# Delta-aminolevulinic acid dehydratase (HEM2) in Candida albicans [A0A1D8PGU4]

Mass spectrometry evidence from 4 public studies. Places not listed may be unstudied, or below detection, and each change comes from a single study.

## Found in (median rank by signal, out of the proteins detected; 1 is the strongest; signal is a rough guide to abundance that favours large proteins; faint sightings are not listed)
- cultured cells [rank 1200 of 3600 (3 studies, 930 to 1700)]
- bone marrow-derived macrophages (Mus musculus with Candida albicans) [rank 3600 of 9300 (1 study)]

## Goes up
- Candida albicans SC5314 cells | Lee medium vs YNB minimal medium | 2.8× (n=4)